**Drosophila melanogaster Tom20 – LD34461p**

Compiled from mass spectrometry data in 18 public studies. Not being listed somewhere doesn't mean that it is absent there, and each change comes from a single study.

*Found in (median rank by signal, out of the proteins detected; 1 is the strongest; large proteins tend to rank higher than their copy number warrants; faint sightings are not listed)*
* flight muscle	#400 of 2200 (1 study)
* testis	#660 of 5700 (1 study)
* whole body	#710 of 4900 (2 studies, 630 to 800)
* head	#860 of 5300 (3 studies, 540 to 1700)
* male accessory gland	#910 of 1500 (1 study)
* midgut	#1100 of 1900 (2 studies, 790 to 1500)
* larva	#1900 of 5100 (2 studies, 1500 to 2300)
* prepupa	#3000 of 6900 (1 study)

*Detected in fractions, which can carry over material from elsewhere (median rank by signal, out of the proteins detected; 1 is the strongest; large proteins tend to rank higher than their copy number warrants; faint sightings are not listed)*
* Kc167 cells, nucleus	#170 of 3600 (1 study)
* L2-4 cells, final pellet	#500 of 3300 (1 study)
* embryo, nucleus	#680 of 3600 (1 study)
* L2-4 cells, membranes	#1000 of 3900 (1 study)
* S2 cells, lipid droplets	#1200 of 4100 (1 study)

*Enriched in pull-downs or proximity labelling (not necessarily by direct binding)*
* NeutrAvidin pull-downs of biotinylated proteins from fat body of non-ablated Drosophila melanogaster larvae, sampled at the 0 h time point; Golgi Mgat2-TurboID vs lacZ without TurboID: quantified only in Golgi Mgat2-TurboID (n=3)
* NeutrAvidin pull-downs of biotinylated proteins from fat body of non-ablated Drosophila melanogaster larvae, sampled at the 0 h time point; cytosolic V5-TurboID vs lacZ without TurboID: quantified only in cytosolic V5-TurboID (n=3)
* streptavidin pull-downs of biotinylated proteins from flies with pan-neuronal expression of TurboID-Rab2; active TurboID-Rab2 Q65L vs inactive TurboID-Rab2 S20N: 2.4× (n=4)

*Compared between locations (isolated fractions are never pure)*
* Drosophila melanogaster; jump muscle vs flight muscle: 4.7× lower (n=2)